**UBE2V2 – Ubiquitin-conjugating enzyme E2 variant 2 in Equus caballus**

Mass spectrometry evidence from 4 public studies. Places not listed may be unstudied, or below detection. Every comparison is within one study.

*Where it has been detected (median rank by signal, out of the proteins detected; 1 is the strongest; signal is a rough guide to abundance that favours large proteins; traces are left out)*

* superficial digital flexor tendon — rank 670 of 4600 (1 study)
* deep digital flexor tendon — rank 660 of 3900 (1 study)
* myofibroblasts — rank 600 of 3200 (1 study)
* common digital extensor tendon — rank 840 of 3800 (1 study)
* dental pulp — rank 600 of 880 (1 study)
* articular cartilage — rank 1200 of 3000 (1 study)